# Voltage-dependent T-type calcium channel subunit alpha (Cacna1i), Mus musculus [E9Q7P2]

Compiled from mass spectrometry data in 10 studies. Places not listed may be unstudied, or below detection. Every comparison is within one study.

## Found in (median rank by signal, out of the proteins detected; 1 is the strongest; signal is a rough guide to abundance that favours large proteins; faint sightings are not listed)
- cultured hippocampal neurons | no. 2800 of 4400 (1 study)
- cerebral cortex | no. 3900 of 7900 (2 studies, 3700 to 4100)
- hippocampus | no. 4400 of 7300 (1 study)
- prefrontal cortex | no. 4200 of 6200 (1 study)
- brain | no. 5200 of 8300 (2 studies, 4300 to 6100)

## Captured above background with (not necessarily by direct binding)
- streptavidin pull-downs from somatosensory cortex of Tlx3-Cre mice (layer 5 IT neurons); PSD-targeted TurboID vs no TurboID: quantified only in Tlx3 PSD (n=2)

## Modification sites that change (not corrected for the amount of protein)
- S1017 phosphorylation (E9Q7P2): cultured hippocampal neurons from mouse embryos (DIV21); high KCl (56 mM, 5 min) vs low KCl (5.6 mM, 5 min): 1.4× lower (n=4)
- S2037 phosphorylation (E9Q7P2): cultured hippocampal neurons from mouse embryos (DIV21); high KCl (56 mM, 5 min) vs low KCl (5.6 mM, 5 min): 2.2× lower (n=4)
- T469 phosphorylation (E9Q7P2): hippocampus of adult male C57BL/6N mice; pilocarpine-induced status epilepticus vs mock treatment, both 24 h after, diazepam given to both: 1.3× lower (n=4)